**Cryptococcus neoformans CNAG_00771 Large subunit ribosomal protein L29 [J9VF13]**

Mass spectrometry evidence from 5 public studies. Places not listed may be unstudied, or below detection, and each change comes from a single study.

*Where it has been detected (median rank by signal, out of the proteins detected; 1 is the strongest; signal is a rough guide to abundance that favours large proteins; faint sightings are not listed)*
* cultured cells | rank 100 of 2700 (3 studies, 48 to 130)

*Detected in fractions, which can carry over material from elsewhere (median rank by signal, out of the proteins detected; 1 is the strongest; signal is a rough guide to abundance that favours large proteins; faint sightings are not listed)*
* cultured cells, cytoplasm | rank 200 of 820 (1 study)

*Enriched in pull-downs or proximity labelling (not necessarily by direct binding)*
* anti-HA pull-downs from Cryptococcus neoformans var. grubii H99 cells grown in YPD; Dnj4-HA pull-down vs untagged wild-type control: 2.3x (n=2)